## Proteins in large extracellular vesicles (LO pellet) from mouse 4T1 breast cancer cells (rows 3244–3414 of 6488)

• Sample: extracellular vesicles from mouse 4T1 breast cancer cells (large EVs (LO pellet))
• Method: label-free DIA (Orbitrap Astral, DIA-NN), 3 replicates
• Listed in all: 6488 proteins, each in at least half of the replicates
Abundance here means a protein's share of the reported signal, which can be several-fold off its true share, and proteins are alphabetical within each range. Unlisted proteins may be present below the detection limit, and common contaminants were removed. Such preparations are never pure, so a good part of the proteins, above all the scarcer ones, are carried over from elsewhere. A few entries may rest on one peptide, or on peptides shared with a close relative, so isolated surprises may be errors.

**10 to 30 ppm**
Symbol	Protein name
Abhd4	(Lyso)-N-acylphosphatidylethanolamine lipase
Abi2	Abl interactor 2
Acap1	Arf-GAP with coiled-coil, ANK repeat and PH domain-containing protein 1
Acox1	Peroxisomal acyl-coenzyme A oxidase 1
Afg2a	ATPase family gene 2 protein homolog A
Agap1	Arf-GAP with GTPase, ANK repeat and PH domain-containing protein 1
Aifm2	Ferroptosis suppressor protein 1
Arhgap10	Rho GTPase-activating protein 10
Arhgef12	Rho guanine nucleotide exchange factor 12
Arl2bp	ADP-ribosylation factor-like protein 2-binding protein
Atp2c2	Calcium-transporting ATPase type 2C member 2
B3GNT2	N-acetyllactosaminide beta-1,3-N-acetylglucosaminyltransferase 2
B3gnt3	N-acetyllactosaminide beta-1,3-N-acetylglucosaminyltransferase 3
Blvrb	Flavin reductase (NADPH)
Bnip2	BCL2/adenovirus E1B 19 kDa protein-interacting protein 2
Bysl	Bystin
Cdc123	Translation initiation factor eIF2 assembly protein
Cdc27	Cell division cycle protein 27 homolog
Cdk9	Cyclin-dependent kinase 9
Chmp4c	Charged multivesicular body protein 4c
Clns1a	Methylosome subunit pICln
Cog1	Conserved oligomeric Golgi complex subunit 1
Commd8	COMM domain-containing protein 8
Commd9	COMM domain-containing protein 9
Cpsf2	Cleavage and polyadenylation specificity factor subunit 2
Creb1	Cyclic AMP-responsive element-binding protein 1
Crlf3	Cytokine receptor-like factor 3
Cth	Cystathionine gamma-lyase
Cwf19l1	CWF19-like protein 1
Dap3	Small ribosomal subunit protein mS29
Dars2	Aspartate--tRNA ligase, mitochondrial
Dcaf7	DDB1- and CUL4-associated factor 7
Dctpp1	dCTP pyrophosphatase 1
Ddah2	Putative hydrolase DDAH2
Dimt1	Dimethyladenosine transferase
Dis3l2	DIS3-like exonuclease 2
Dlg3	Disks large homolog 3
Dnaja4	DnaJ homolog subfamily A member 4
Dnajb6	DnaJ homolog subfamily B member 6
Dnajc11	DnaJ homolog subfamily C member 11
Dop1b	Protein DOP1B
Dph1	2-(3-amino-3-carboxypropyl)histidine synthase subunit 1
Dysf	Dysferlin
Echdc1	Ethylmalonyl-CoA decarboxylase
Eif4e2	Eukaryotic translation initiation factor 4E type 2
Elovl7	Very long chain fatty acid elongase 7
Elp2	Elongator complex protein 2
Emc4	ER membrane protein complex subunit 4
Enpp5	Ectonucleotide pyrophosphatase/phosphodiesterase family member 5
Epn2	Epsin-2
Exosc3	Exosome complex component RRP40
Fam50a	Protein FAM50A
Fez2	Fasciculation and elongation protein zeta-2
Fgfbp1	Fibroblast growth factor-binding protein 1
Fmr1	Fragile X messenger ribonucleoprotein 1
Gdpd5	Glycerophosphodiester phosphodiesterase domain-containing protein 5
Gla	Alpha-galactosidase A
Gnpat	Dihydroxyacetone phosphate acyltransferase
Gnpnat1	Glucosamine 6-phosphate N-acetyltransferase
Grsf1	G-rich sequence factor 1
Gstz1	Maleylacetoacetate isomerase
Gtf2f2	General transcription factor IIF subunit 2
Hdac2	Histone deacetylase 2
Hs1bp3	HCLS1-binding protein 3
Hsd3b7	3 beta-hydroxysteroid dehydrogenase type 7
Hsdl1	Inactive hydroxysteroid dehydrogenase-like protein 1
Irf2bpl	Probable E3 ubiquitin-protein ligase IRF2BPL
Itpa	Inosine triphosphate pyrophosphatase
Kcnab2	Voltage-gated potassium channel subunit beta-2
Keap1	Kelch-like ECH-associated protein 1
Kif2c	Kinesin-like protein KIF2C
Klhdc4	Kelch domain-containing protein 4
Klhl9	Kelch-like protein 9
Lgals9	Galectin-9
Lrrfip1	Leucine-rich repeat flightless-interacting protein 1
Lsm1	U6 snRNA-associated Sm-like protein LSm1
Lypla2	Acyl-protein thioesterase 2
Map2	Microtubule-associated protein 2
Marveld2	MARVEL domain-containing protein 2
Matr3	Matrin-3
Mdp1	Magnesium-dependent phosphatase 1
Met	Hepatocyte growth factor receptor
Micu1	Calcium uptake protein 1, mitochondrial
Mrpl18	Large ribosomal subunit protein uL18m
Mrps15	Small ribosomal subunit protein uS15m
Mrps28	Small ribosomal subunit protein bS1m
Mta3	Metastasis-associated protein MTA3
Mtm1	Myotubularin
Mug1	Murinoglobulin-1
Myo5b	Unconventional myosin-Vb
Ndufa7	NADH dehydrogenase [ubiquinone] 1 alpha subcomplex subunit 7
Ndufb2	NADH dehydrogenase [ubiquinone] 1 beta subcomplex subunit 2, mitochondrial
Nemf	Ribosome quality control complex subunit NEMF
Nfs1	Cysteine desulfurase
Nhp2	H/ACA ribonucleoprotein complex subunit 2
Nt5c3a	Cytosolic 5'-nucleotidase 3A
Nudt9	ADP-ribose pyrophosphatase, mitochondrial
Nup85	Nuclear pore complex protein Nup85
Ocrl	Inositol polyphosphate 5-phosphatase OCRL
Opa3	Optic atrophy 3 protein homolog
Pam	Peptidyl-glycine alpha-amidating monooxygenase
Pde2a	cGMP-dependent 3',5'-cyclic phosphodiesterase
Pdia5	Protein disulfide-isomerase A5
Pex5	Peroxisomal targeting signal 1 receptor
Phospho1	Phosphoethanolamine/phosphocholine phosphatase
Pik3r4	Phosphoinositide 3-kinase regulatory subunit 4
Pin1	Peptidyl-prolyl cis-trans isomerase NIMA-interacting 1
Pitpnm1	Membrane-associated phosphatidylinositol transfer protein 1
Pld2	Phospholipase D2
Plxnb1	Plexin-B1
Pnpla8	Calcium-independent phospholipase A2-gamma
Pola1	DNA polymerase alpha catalytic subunit
Pola2	DNA polymerase alpha subunit B
Ppcs	Phosphopantothenate--cysteine ligase
Ppp2r2d	Serine/threonine-protein phosphatase 2A 55 kDa regulatory subunit B delta isoform
Prag1	Inactive tyrosine-protein kinase PRAG1
Prnd	Prion-like protein doppel
Prnp	Major prion protein
Ptcd3	Small ribosomal subunit protein mS39
Ptgr1	Prostaglandin reductase 1
Qtrt2	Queuine tRNA-ribosyltransferase accessory subunit 2
Rabepk	Rab9 effector protein with kelch motifs
Raly	RNA-binding protein Raly
Rasa4	Ras GTPase-activating protein 4
Rfc4	Replication factor C subunit 4
Ror1	Inactive tyrosine-protein kinase transmembrane receptor ROR1
Rpa3	Replication protein A 14 kDa subunit
Sarnp	SAP domain-containing ribonucleoprotein
Scaf4	SR-related and CTD-associated factor 4
Scd2	Stearoyl-CoA desaturase 2
Septin10	Septin-10
Shc1	SHC-transforming protein 1
Slc26a2	Sulfate transporter
Slc30a7	Zinc transporter 7
Slc30a9	Proton-coupled zinc antiporter SLC30A9, mitochondrial
Smap2	Stromal membrane-associated protein 2
Smarcc2	SWI/SNF complex subunit SMARCC2
Smo	Protein smoothened
Snrpb2	U2 small nuclear ribonucleoprotein B''
Sos1	Son of sevenless homolog 1
Sppl2a	Signal peptide peptidase-like 2A
Srgap3	SLIT-ROBO Rho GTPase-activating protein 3
Srrm2	Serine/arginine repetitive matrix protein 2
Stag2	Cohesin subunit SA-2
Stat3	Signal transducer and activator of transcription 3
Stau1	Double-stranded RNA-binding protein Staufen homolog 1
Steap1	STEAP1 protein
Steap3	Metalloreductase STEAP3
Tanc1	Protein TANC1
Tbc1d10b	TBC1 domain family member 10B
Thg1l	Probable tRNA(His) guanylyltransferase
Timm8b	Mitochondrial import inner membrane translocase subunit Tim8 B
Tmem94	Transmembrane protein 94
Tmem97	Sigma intracellular receptor 2
Tnfaip3	Tumor necrosis factor alpha-induced protein 3
Tomm5	Mitochondrial import receptor subunit TOM5 homolog
Tor1a	Torsin-1A
Trappc12	Trafficking protein particle complex subunit 12
Trmt5	tRNA (guanine(37)-N(1))-methyltransferase
Ube2v2	Ubiquitin-conjugating enzyme E2 variant 2
Ube4b	Ubiquitin conjugation factor E4 B
Ublcp1	Ubiquitin-like domain-containing CTD phosphatase 1
Ubxn4	UBX domain-containing protein 4
Urah	5-hydroxyisourate hydrolase
Usp40	Ubiquitin carboxyl-terminal hydrolase 40
Vps33a	Vacuolar protein sorting-associated protein 33A
Vps33b	Vacuolar protein sorting-associated protein 33B
Wdr70	WD repeat-containing protein 70
Wfs1	Wolframin
Znfx1	NFX1-type zinc finger-containing protein 1
Zyx	Zyxin